**Protein content of human colon submucosa and muscular wall from surgical resections (rows 1–429 of 3008)**

After the mucosa had been dissected away, the remaining submucosa and outer muscular wall of full-thickness colon resections was analysed. The samples come from people with inflamed or non-inflamed Crohn's disease and from non-IBD controls operated on for cancer or diverticular disease, taken together here. Proteins were measured by label-free shotgun proteomics.

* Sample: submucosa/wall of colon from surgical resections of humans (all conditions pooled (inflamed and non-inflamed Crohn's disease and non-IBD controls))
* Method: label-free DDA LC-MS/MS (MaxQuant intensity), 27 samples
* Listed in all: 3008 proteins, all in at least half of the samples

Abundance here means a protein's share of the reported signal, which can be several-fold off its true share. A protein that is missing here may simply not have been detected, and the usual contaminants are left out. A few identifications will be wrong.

* ACTG2, Actin, gamma-enteric smooth muscle: 12%
* ALB, Albumin: 11%
* MYH11, Myosin-11: 8.1%
* FLNA, Filamin-A: 7.1%
* TAGLN, Transgelin: 6.9%
* HBB, Hemoglobin subunit beta: 5.2%
* HBA1, Hemoglobin subunit alpha: 2.1%
* CNN1, Calponin-1: 1.3%
* IGHG1, Immunoglobulin heavy constant gamma 1: 1.2%
* DES, Desmin: 1.1%
* TPM1, Tropomyosin alpha-1 chain: 1.1%
* ACTB, Actin, cytoplasmic 1: 0.97%
* VIM, Vimentin: 0.97%
* CALD1, Caldesmon: 0.96%
* AHNAK, Neuroblast differentiation-associated protein AHNAK: 0.92%
* VCL, Vinculin: 0.91%
* CSRP1, Cysteine and glycine-rich protein 1: 0.87%
* MYL6, Myosin light polypeptide 6: 0.73%
* TLN1, Talin-1: 0.67%
* IGKC, Immunoglobulin kappa constant: 0.66%
* ACTN1, Alpha-actinin-1: 0.55%
* CKB, Creatine kinase B-type: 0.54%
* GAPDH, Glyceraldehyde-3-phosphate dehydrogenase: 0.51%
* HSPB1, Heat shock protein beta-1: 0.51%
* TF, Serotransferrin: 0.51%
* DCN, Decorin: 0.45%
* COL6A3, Collagen alpha-3(VI) chain: 0.44%
* MYLK, Myosin light chain kinase, smooth muscle: 0.41%
* FLNC, Filamin-C: 0.4%
* HP, Haptoglobin: 0.4%
* IGHA1, Immunoglobulin heavy constant alpha 1: 0.39%
* P0CG05: 0.36%
* MYL9, Myosin regulatory light polypeptide 9: 0.36%
* SERPINA1, Alpha-1-antitrypsin: 0.35%
* TPI1, Triosephosphate isomerase: 0.34%
* LGALS1, Galectin-1: 0.33%
* LUM, Lumican: 0.31%
* ANXA6, Annexin A6: 0.3%
* S100A6, Protein S100-A6: 0.3%
* AOC3, Amine oxidase [copper-containing] 3: 0.3%
* TUBA1A/TUBA3E, Tubulin alpha-1A chain: 0.29%
* C3, Complement C3: 0.28%
* MYH9, Myosin-9: 0.28%
* COL14A1, Collagen alpha-1(XIV) chain: 0.27%
* APOA1, Apolipoprotein A-I: 0.27%
* HSPA1B/HSPA1A, Heat shock 70 kDa protein 1B: 0.24%
* ENO1, Alpha-enolase: 0.24%
* H2BC13/H2BC14/H2BC15/…, Histone H2B type 1-L: 0.24%
* FHL1, Four and a half LIM domains protein 1: 0.24%
* GSN, Gelsolin: 0.22%
* EEF1A1/EEF1A1P5, Elongation factor 1-alpha 1: 0.22%
* ALDOA, Fructose-bisphosphate aldolase A: 0.22%
* IGHG2, Immunoglobulin heavy constant gamma 2: 0.22%
* PFN1, Profilin-1: 0.2%
* PPIA, Peptidyl-prolyl cis-trans isomerase A: 0.19%
* H1-4, Histone H1.4: 0.19%
* LMNA, Prelamin-A/C: 0.18%
* TUBB2A, Tubulin beta-2A chain: 0.18%
* A2M, Alpha-2-macroglobulin: 0.17%
* IGHM, Immunoglobulin heavy constant mu: 0.17%
* PKM, Pyruvate kinase PKM: 0.17%
* PGK1, Phosphoglycerate kinase 1: 0.16%
* LPP, Lipoma-preferred partner: 0.16%
* EHD2, EH domain-containing protein 2: 0.16%
* ATP5F1B, ATP synthase F(1) complex subunit beta, mitochondrial: 0.16%
* ANXA2/ANXA2P2, Annexin A2: 0.16%
* FBN1, Fibrillin-1: 0.16%
* PGM5, Phosphoglucomutase-like protein 5: 0.16%
* IGHG3, Immunoglobulin heavy constant gamma 3: 0.15%
* H2AC20/H2AC18/H2AC14/…, Histone H2A type 2-C: 0.15%
* SYNM, Synemin: 0.15%
* MSN, Moesin: 0.14%
* SYNPO2, Synaptopodin-2: 0.14%
* PDLIM7, PDZ and LIM domain protein 7: 0.14%
* FGA, Fibrinogen alpha chain: 0.14%
* ANXA5, Annexin A5: 0.14%
* CAV1, Caveolin-1: 0.14%
* YWHAZ, 14-3-3 protein zeta/delta: 0.14%
* PLEC, Plectin: 0.13%
* ITGB1, Integrin beta-1: 0.13%
* FGG, Fibrinogen gamma chain: 0.13%
* COL1A2, Collagen alpha-2(I) chain: 0.12%
* FGB, Fibrinogen beta chain: 0.12%
* HSP90AB1, Heat shock protein HSP 90-beta: 0.12%
* HSPB6, Heat shock protein beta-6: 0.12%
* TPM3, Tropomyosin alpha-3 chain: 0.12%
* LDHA, L-lactate dehydrogenase A chain: 0.12%
* COL6A1, Collagen alpha-1(VI) chain: 0.12%
* HSPA8, Heat shock cognate 71 kDa protein: 0.12%
* P62158: 0.12%
* PRDX1, Peroxiredoxin-1: 0.12%
* CAVIN1, Caveolae-associated protein 1: 0.11%
* HSP90B1, Endoplasmin: 0.11%
* HPX, Hemopexin: 0.11%
* ADH1B, All-trans-retinol dehydrogenase [NAD(+)] ADH1B: 0.11%
* H3-3A/H3-4/H3C1/…, Histone H3.3: 0.11%
* ATP5F1A, ATP synthase F(1) complex subunit alpha, mitochondrial: 0.11%
* H4C1, Histone H4: 0.11%
* SMTN, Smoothelin: 0.11%
* DSTN, Destrin: 0.11%
* DPYSL3, Dihydropyrimidinase-related protein 3: 0.11%
* PALLD, Palladin: 0.11%
* TNS1, Tensin-1: 0.11%
* HBD, Hemoglobin subunit delta: 0.1%
* ALDH1A1, Aldehyde dehydrogenase 1A1: 0.1%
* TKT, Transketolase: 0.097%
* ANXA1, Annexin A1: 0.095%
* COL1A1, Collagen alpha-1(I) chain: 0.092%
* PARK7, Parkinson disease protein 7: 0.09%
* SLMAP, Sarcolemmal membrane-associated protein: 0.088%
* ACTN4, Alpha-actinin-4: 0.088%
* HSPA5, Endoplasmic reticulum chaperone BiP: 0.088%
* AKAP12, A-kinase anchor protein 12: 0.087%
* ACTA2, Actin, aortic smooth muscle: 0.086%
* HSPD1, 60 kDa heat shock protein, mitochondrial: 0.086%
* GPI, Glucose-6-phosphate isomerase: 0.085%
* SPTAN1, Spectrin alpha chain, non-erythrocytic 1: 0.085%
* FERMT2, Fermitin family homolog 2: 0.084%
* FN1, Fibronectin: 0.082%
* YWHAE, 14-3-3 protein epsilon: 0.081%
* CALR, Calreticulin: 0.081%
* COL6A2, Collagen alpha-2(VI) chain: 0.079%
* LDHB, L-lactate dehydrogenase B chain: 0.078%
* TES, Testin: 0.077%
* PTMA, Prothymosin alpha: 0.077%
* PRDX6, Peroxiredoxin-6: 0.076%
* MDH1, Malate dehydrogenase, cytoplasmic: 0.075%
* RPS27A/UBA52/UBB/…, Ubiquitin-ribosomal protein eS31 fusion protein: 0.074%
* CP, Ceruloplasmin: 0.073%
* PRELP, Prolargin: 0.072%
* PLIN4, Perilipin-4: 0.07%
* PGAM1, Phosphoglycerate mutase 1: 0.07%
* PDIA3, Protein disulfide-isomerase A3: 0.069%
* IDH2, Isocitrate dehydrogenase [NADP], mitochondrial: 0.068%
* SORBS1, Sorbin and SH3 domain-containing protein 1: 0.067%
* HSP90AA1, Heat shock protein HSP 90-alpha: 0.066%
* CORO1C, Coronin-1C: 0.066%
* S100A9, Protein S100-A9: 0.064%
* PRDX2, Peroxiredoxin-2: 0.064%
* DYNC1H1, Cytoplasmic dynein 1 heavy chain 1: 0.063%
* ZYX, Zyxin: 0.063%
* PEBP1, Phosphatidylethanolamine-binding protein 1: 0.063%
* EEF2, Elongation factor 2: 0.062%
* OGN, Mimecan: 0.062%
* SPTBN1, Spectrin beta chain, non-erythrocytic 1: 0.061%
* DPYSL2, Dihydropyrimidinase-related protein 2: 0.06%
* CPNE3, Copine-3: 0.059%
* HSPG2, Basement membrane-specific heparan sulfate proteoglycan core protein: 0.059%
* ILK, Scaffold protein ILK: 0.058%
* APOA2, Apolipoprotein A-II: 0.058%
* LCP1, Plastin-2: 0.057%
* P4HB, Protein disulfide-isomerase: 0.057%
* MDH2, Malate dehydrogenase, mitochondrial: 0.055%
* WDR1, WD repeat-containing protein 1: 0.054%
* CRYAB, Alpha-crystallin B chain: 0.053%
* MARCKS, Myristoylated alanine-rich C-kinase substrate: 0.053%
* ATP2B4, Plasma membrane calcium-transporting ATPase 4: 0.052%
* CTSG, Cathepsin G: 0.052%
* ADH5, Alcohol dehydrogenase class-3: 0.052%
* RSU1, Ras suppressor protein 1: 0.052%
* CLTC, Clathrin heavy chain 1: 0.051%
* TUBB4B, Tubulin beta-4B chain: 0.051%
* CAP1, Adenylyl cyclase-associated protein 1: 0.05%
* TPSAB1/TPSB2, Tryptase alpha/beta-1: 0.05%
* HNRNPA2B1, Heterogeneous nuclear ribonucleoproteins A2/B1: 0.049%
* VCP, Transitional endoplasmic reticulum ATPase: 0.049%
* CAVIN2, Caveolae-associated protein 2: 0.049%
* GC, Vitamin D-binding protein: 0.049%
* CCDC158, Coiled-coil domain-containing protein 158: 0.048%
* ORM1, Alpha-1-acid glycoprotein 1: 0.047%
* CFL1, Cofilin-1: 0.046%
* SLC25A6, ADP/ATP translocase 3: 0.046%
* SOD2, Superoxide dismutase [Mn], mitochondrial: 0.046%
* LAMC1, Laminin subunit gamma-1: 0.046%
* C4A, Complement C4-A: 0.046%
* MCAM, Cell surface glycoprotein MUC18: 0.046%
* UBA1, Ubiquitin-like modifier-activating enzyme 1: 0.045%
* IGKV3-20, Immunoglobulin kappa variable 3-20: 0.045%
* S100A11, Protein S100-A11: 0.044%
* ACO2, Aconitate hydratase, mitochondrial: 0.044%
* IQGAP1, Ras GTPase-activating-like protein IQGAP1: 0.043%
* PYGB, Glycogen phosphorylase, brain form: 0.043%
* TPM4, Tropomyosin alpha-4 chain: 0.043%
* GANAB, Neutral alpha-glucosidase AB: 0.042%
* PRPH, Peripherin: 0.042%
* GSTP1, Glutathione S-transferase P: 0.042%
* RNH1, Ribonuclease inhibitor: 0.042%
* PCBP1, Poly(rC)-binding protein 1: 0.042%
* NPM1, Nucleophosmin: 0.041%
* CA1, Carbonic anhydrase 1: 0.041%
* GDI2, Rab GDP dissociation inhibitor beta: 0.041%
* PDLIM3, PDZ and LIM domain protein 3: 0.041%
* ITGA5, Integrin alpha-5: 0.04%
* SFN, 14-3-3 protein sigma: 0.04%
* MRC1, Macrophage mannose receptor 1: 0.039%
* SART1, U4/U6.U5 tri-snRNP-associated protein 1: 0.039%
* SOD1, Superoxide dismutase [Cu-Zn]: 0.039%
* HNRNPK, Heterogeneous nuclear ribonucleoprotein K: 0.038%
* PARVA, Alpha-parvin: 0.038%
* TAGLN2, Transgelin-2: 0.037%
* RRAS, Ras-related protein R-Ras: 0.037%
* YWHAB, 14-3-3 protein beta/alpha: 0.037%
* YWHAQ, 14-3-3 protein theta: 0.037%
* FBLN1, Fibulin-1: 0.037%
* H1-0, Histone H1.0: 0.037%
* RPLP2, Large ribosomal subunit protein P2: 0.037%
* JCHAIN, Immunoglobulin J chain: 0.036%
* CPA3, Mast cell carboxypeptidase A: 0.036%
* DMD, Dystrophin: 0.036%
* MYO1C, Unconventional myosin-Ic: 0.036%
* MAP4, Microtubule-associated protein 4: 0.035%
* COL3A1, Collagen alpha-1(III) chain: 0.035%
* CAPZB, F-actin-capping protein subunit beta: 0.034%
* SELENBP1, Methanethiol oxidase: 0.034%
* KANK2, KN motif and ankyrin repeat domain-containing protein 2: 0.034%
* HADHA, Trifunctional enzyme subunit alpha, mitochondrial: 0.034%
* CFH, Complement factor H: 0.034%
* TGFB1I1, Transforming growth factor beta-1-induced transcript 1 protein: 0.034%
* PPIB, Peptidyl-prolyl cis-trans isomerase B: 0.034%
* DCTN2, Dynactin subunit 2: 0.034%
* APOB, Apolipoprotein B-100: 0.033%
* SERPINA3, Alpha-1-antichymotrypsin: 0.033%
* SEPTIN9, Septin-9: 0.032%
* AHNAK2, Protein AHNAK2: 0.032%
* TALDO1, Transaldolase: 0.031%
* HSPA6, Heat shock 70 kDa protein 6: 0.031%
* NME1, Nucleoside diphosphate kinase A: 0.031%
* AHSG, Alpha-2-HS-glycoprotein: 0.031%
* TXN, Thioredoxin: 0.03%
* RTN4, Reticulon-4: 0.03%
* S100A4, Protein S100-A4: 0.03%
* YWHAG, 14-3-3 protein gamma: 0.03%
* CBR1, Carbonyl reductase [NADPH] 1: 0.029%
* SVIL, Supervillin: 0.029%
* TXNDC5, Thioredoxin domain-containing protein 5: 0.029%
* CANX, Calnexin: 0.029%
* CAPNS1, Calpain small subunit 1: 0.029%
* PPP1R12A, Protein phosphatase 1 regulatory subunit 12A: 0.029%
* RPS14, Small ribosomal subunit protein uS11: 0.029%
* ATP1A1, Sodium/potassium-transporting ATPase subunit alpha-1: 0.029%
* CLIC1, Chloride intracellular channel protein 1: 0.028%
* HSPA9, Stress-70 protein, mitochondrial: 0.028%
* STIP1, Stress-induced-phosphoprotein 1: 0.028%
* VASP, Vasodilator-stimulated phosphoprotein: 0.027%
* CAT, Catalase: 0.027%
* PSME1, Proteasome activator complex subunit 1: 0.027%
* MIF, Macrophage migration inhibitory factor: 0.027%
* ANXA4, Annexin A4: 0.027%
* TNXB, Tenascin-X: 0.027%
* HSPA2, Heat shock-related 70 kDa protein 2: 0.027%
* RAP1A, Ras-related protein Rap-1A: 0.027%
* CYCS, Cytochrome c: 0.027%
* ALDH1B1, Aldehyde dehydrogenase X, mitochondrial: 0.027%
* TNC, Tenascin: 0.027%
* ITGA1, Integrin alpha-1: 0.027%
* MAPRE1, Microtubule-associated protein RP/EB family member 1: 0.026%
* IGHA2, Immunoglobulin heavy constant alpha 2: 0.026%
* ALDH2, Aldehyde dehydrogenase, mitochondrial: 0.026%
* PDIA4, Protein disulfide-isomerase A4: 0.026%
* FTH1, Ferritin heavy chain: 0.026%
* RRBP1, Ribosome-binding protein 1: 0.026%
* MYL1/MYL3, Myosin light chain 1/3, skeletal muscle isoform: 0.026%
* SEPTIN7, Septin-7: 0.026%
* UBE2N/UBE2NL, Ubiquitin-conjugating enzyme E2 N: 0.026%
* HLA-A, HLA class I histocompatibility antigen, A alpha chain: 0.025%
* CFB, Complement factor B: 0.025%
* FABP5, Fatty acid-binding protein 5: 0.025%
* CORO1A, Coronin-1A: 0.025%
* CLU, Clusterin: 0.025%
* KPNB1, Importin subunit beta-1: 0.025%
* ARHGDIA, Rho GDP-dissociation inhibitor 1: 0.025%
* BGN, Biglycan: 0.025%
* SH3BGRL, Adapter SH3BGRL: 0.025%
* SERPINC1, Antithrombin-III: 0.024%
* ACTR2, Actin-related protein 2: 0.024%
* HSPE1, 10 kDa heat shock protein, mitochondrial: 0.024%
* KRT8, Keratin, type II cytoskeletal 8: 0.024%
* LMOD1, Leiomodin-1: 0.024%
* ACADVL, Very long-chain specific acyl-CoA dehydrogenase, mitochondrial: 0.023%
* CLIC4, Chloride intracellular channel protein 4: 0.023%
* HNRNPU, Heterogeneous nuclear ribonucleoprotein U: 0.023%
* HMGB1/HMGB1P1, High mobility group protein B1: 0.023%
* S100A8, Protein S100-A8: 0.023%
* IGKV2D-28/IGKV2D-40, Immunoglobulin kappa variable 2D-28: 0.023%
* VAT1, Synaptic vesicle membrane protein VAT-1 homolog: 0.023%
* SOD3, Extracellular superoxide dismutase [Cu-Zn]: 0.023%
* H1-2, Histone H1.2: 0.023%
* BASP1, Brain acid soluble protein 1: 0.023%
* BLVRB, Flavin reductase (NADPH): 0.023%
* KRT19, Keratin, type I cytoskeletal 19: 0.023%
* DLST, Dihydrolipoyllysine-residue succinyltransferase component of 2-oxoglutarate dehydrogenase complex, mitochondrial: 0.023%
* PRDX3, Thioredoxin-dependent peroxide reductase, mitochondrial: 0.023%
* IGLL5/IGLC1, Immunoglobulin lambda-like polypeptide 5: 0.023%
* RPS3, Small ribosomal subunit protein uS3: 0.022%
* PPP2R1A, Serine/threonine-protein phosphatase 2A 65 kDa regulatory subunit A alpha isoform: 0.022%
* PDCD6IP, Programmed cell death 6-interacting protein: 0.022%
* GNAI2, Guanine nucleotide-binding protein G(i) subunit alpha-2: 0.022%
* AK1, Adenylate kinase isoenzyme 1: 0.022%
* RHOA, Transforming protein RhoA: 0.022%
* PTMS, Parathymosin: 0.022%
* LIMS2, LIM and senescent cell antigen-like-containing domain protein 2: 0.022%
* CSTB, Cystatin-B: 0.022%
* IMMT, MICOS complex subunit MIC60: 0.022%
* CMA1, Chymase: 0.021%
* ITIH2, Inter-alpha-trypsin inhibitor heavy chain H2: 0.021%
* H1-5, Histone H1.5: 0.021%
* CAVIN3, Caveolae-associated protein 3: 0.021%
* EHD1, EH domain-containing protein 1: 0.021%
* LAMB2, Laminin subunit beta-2: 0.021%
* HNRNPD, Heterogeneous nuclear ribonucleoprotein D0: 0.021%
* GSTO1, Glutathione S-transferase omega-1: 0.021%
* ACTR3, Actin-related protein 3: 0.021%
* TGFBI, Transforming growth factor-beta-induced protein ig-h3: 0.02%
* GSTM3, Glutathione S-transferase Mu 3: 0.02%
* FLNB, Filamin-B: 0.02%
* CKAP4, Cytoskeleton-associated protein 4: 0.02%
* GNB1, Guanine nucleotide-binding protein G(I)/G(S)/G(T) subunit beta-1: 0.02%
* TTR, Transthyretin: 0.02%
* BCAP31, B-cell receptor-associated protein 31: 0.02%
* CCT8, T-complex protein 1 subunit theta: 0.02%
* OGDH, 2-oxoglutarate dehydrogenase complex component E1: 0.02%
* HNRNPM, Heterogeneous nuclear ribonucleoprotein M: 0.02%
* LAMA4, Laminin subunit alpha-4: 0.02%
* PGM1, Phosphoglucomutase-1: 0.02%
* KNG1, Kininogen-1: 0.02%
* GLO1, Lactoylglutathione lyase: 0.019%
* PDIA6, Protein disulfide-isomerase A6: 0.019%
* GOT2, Aspartate aminotransferase, mitochondrial: 0.019%
* STOM, Stomatin: 0.019%
* MPO, Myeloperoxidase: 0.019%
* LAMB1, Laminin subunit beta-1: 0.019%
* RAD23B, UV excision repair protein RAD23 homolog B: 0.019%
* EIF4A1, Eukaryotic initiation factor 4A-I: 0.019%
* CS, Citrate synthase, mitochondrial: 0.019%
* NPEPPS, Puromycin-sensitive aminopeptidase: 0.019%
* SEPTIN2, Septin-2: 0.018%
* PSMA1, Proteasome subunit alpha type-1: 0.018%
* KIF5B, Kinesin-1 heavy chain: 0.018%
* A1BG, Alpha-1B-glycoprotein: 0.018%
* ANXA7, Annexin A7: 0.018%
* NID1, Nidogen-1: 0.018%
* APCS, Serum amyloid P-component: 0.018%
* HADHB, Trifunctional enzyme subunit beta, mitochondrial: 0.018%
* NCL, Nucleolin: 0.018%
* IGKV1D-33, Immunoglobulin kappa variable 1D-33: 0.018%
* PPP1CB, Serine/threonine-protein phosphatase PP1-beta catalytic subunit: 0.017%
* KCTD12, BTB/POZ domain-containing protein KCTD12: 0.017%
* EEF1D, Elongation factor 1-delta: 0.017%
* TRIM28, Transcription intermediary factor 1-beta: 0.017%
* CAND1, Cullin-associated NEDD8-dissociated protein 1: 0.017%
* CYB5R3, NADH-cytochrome b5 reductase 3: 0.017%
* PRKCSH, Glucosidase 2 subunit beta: 0.017%
* CES1, Liver carboxylesterase 1: 0.017%
* LAP3, Cytosol aminopeptidase: 0.017%
* UQCRC2, Cytochrome b-c1 complex subunit 2, mitochondrial: 0.017%
* GLUD1/GLUD2, Glutamate dehydrogenase 1, mitochondrial: 0.017%
* ACAT1, Acetyl-CoA acetyltransferase, mitochondrial: 0.017%
* EMILIN1, EMILIN-1: 0.017%
* TUBB, Tubulin beta chain: 0.017%
* PLG, Plasminogen: 0.017%
* F13A1, Coagulation factor XIII A chain: 0.017%
* PHB1, Prohibitin 1: 0.016%
* DEFA3, Neutrophil defensin 3: 0.016%
* ATP5PB, ATP synthase peripheral stalk subunit b, mitochondrial: 0.016%
* UQCRC1, Cytochrome b-c1 complex subunit 1, mitochondrial: 0.016%
* S100A10, Protein S100-A10: 0.016%
* NIBAN1, Protein Niban 1: 0.016%
* ST13/ST13P5/ST13P4, Hsc70-interacting protein: 0.016%
* ITGA7, Integrin alpha-7: 0.016%
* APOE, Apolipoprotein E: 0.016%
* HK1, Hexokinase-1: 0.016%
* PTGFRN, Prostaglandin F2 receptor negative regulator: 0.016%
* MAOB, Amine oxidase [flavin-containing] B: 0.016%
* TUFM, Elongation factor Tu, mitochondrial: 0.016%
* APOA4, Apolipoprotein A-IV: 0.015%
* HSPA4, Heat shock 70 kDa protein 4: 0.015%
* PHB2, Prohibitin-2: 0.015%
* TYMP, Thymidine phosphorylase: 0.015%
* SMARCC2, SWI/SNF complex subunit SMARCC2: 0.015%
* ETFB, Electron transfer flavoprotein subunit beta: 0.015%
* UBE2L3, Ubiquitin-conjugating enzyme E2 L3: 0.015%
* ANXA11, Annexin A11: 0.015%
* USP5, Ubiquitin carboxyl-terminal hydrolase 5: 0.015%
* DDAH2, Putative hydrolase DDAH2: 0.015%
* EPB41L2, Band 4.1-like protein 2: 0.015%
* NUMA1, Nuclear mitotic apparatus protein 1: 0.015%
* LTF, Lactotransferrin: 0.015%
* IDH1, Isocitrate dehydrogenase [NADP] cytoplasmic: 0.015%
* RAN, GTP-binding nuclear protein Ran: 0.015%
* LMNB2, Lamin-B2: 0.015%
* COTL1, Coactosin-like protein: 0.015%
* HP1BP3, Heterochromatin protein 1-binding protein 3: 0.015%
* CAPN1, Calpain-1 catalytic subunit: 0.015%
* GOT1, Aspartate aminotransferase, cytoplasmic: 0.015%
* ARF1/ARF3, ADP-ribosylation factor 1: 0.015%
* SERPING1, Plasma protease C1 inhibitor: 0.015%
* CD9, CD9 antigen: 0.015%
* VTN, Vitronectin: 0.015%
* CCT2, T-complex protein 1 subunit beta: 0.015%
* RPS3A, Small ribosomal subunit protein eS1: 0.015%
* RPSA, Small ribosomal subunit protein uS2: 0.015%
* CTSD, Cathepsin D: 0.015%
* UBE2V2, Ubiquitin-conjugating enzyme E2 variant 2: 0.014%
* KHSRP, Far upstream element-binding protein 2: 0.014%
* PHPT1, 14 kDa phosphohistidine phosphatase: 0.014%
* COX5B, Cytochrome c oxidase subunit 5B, mitochondrial: 0.014%
* MVP, Major vault protein: 0.014%
* ITIH1, Inter-alpha-trypsin inhibitor heavy chain H1: 0.014%
* LTA4H, Leukotriene A-4 hydrolase: 0.014%
* LGALS3, Galectin-3: 0.014%
* RPL12, Large ribosomal subunit protein uL11: 0.014%
* DLD, Dihydrolipoyl dehydrogenase, mitochondrial: 0.014%
* CCT3, T-complex protein 1 subunit gamma: 0.014%
* ACAA2, 3-ketoacyl-CoA thiolase, mitochondrial: 0.014%
* PPP1R12C, Protein phosphatase 1 regulatory subunit 12C: 0.014%
* PRDX5, Peroxiredoxin-5, mitochondrial: 0.014%
* RPN1, Dolichyl-diphosphooligosaccharide--protein glycosyltransferase subunit 1: 0.014%
* SUMO2/SUMO4, Small ubiquitin-related modifier 2: 0.014%
* RPS4X, Small ribosomal subunit protein eS4, X isoform: 0.014%
* FH, Fumarate hydratase, mitochondrial: 0.014%
* COX4I1, Cytochrome c oxidase subunit 4 isoform 1, mitochondrial: 0.014%
* APOH, Beta-2-glycoprotein 1: 0.014%
* CAPN2, Calpain-2 catalytic subunit: 0.014%
* ESD, S-formylglutathione hydrolase: 0.014%
* F2, Prothrombin: 0.014%
* PLIN3, Perilipin-3: 0.014%
* PFKP, ATP-dependent 6-phosphofructokinase, platelet type: 0.013%
* ALDOC, Fructose-bisphosphate aldolase C: 0.013%
* XRCC5, X-ray repair cross-complementing protein 5: 0.013%

Smooth muscle contractile proteins dominate the top of the list, including enteric gamma-actin, myosin-11, transgelin, calponin-1, desmin, caldesmon and myosin light chain kinase. Connective tissue proteins such as decorin, lumican and collagens VI and XIV reflect the submucosa. Albumin, hemoglobin and immunoglobulins rank high because the tissue retains blood.